Title: crygm2d12 (Crystallin, gamma M2d12), Danio rerio

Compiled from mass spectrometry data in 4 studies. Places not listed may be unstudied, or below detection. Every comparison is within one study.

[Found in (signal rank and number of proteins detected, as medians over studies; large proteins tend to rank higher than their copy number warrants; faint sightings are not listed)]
  larva  no. 76 of 6000 (1 study)
  eye  no. 1700 of 2700 (1 study)

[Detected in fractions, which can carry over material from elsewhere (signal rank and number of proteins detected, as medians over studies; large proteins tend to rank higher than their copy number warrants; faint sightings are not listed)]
  lens, nucleus  no. 60 of 1500 (1 study)

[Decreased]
  eif2b3 knockout vs wild type [deyolked whole zebrafish larvae]: 2.7-fold (n=3)

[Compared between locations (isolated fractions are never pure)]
  lens nucleus vs lens cortex [lens of adult wild-type AB zebrafish]: 27-fold higher (n=3)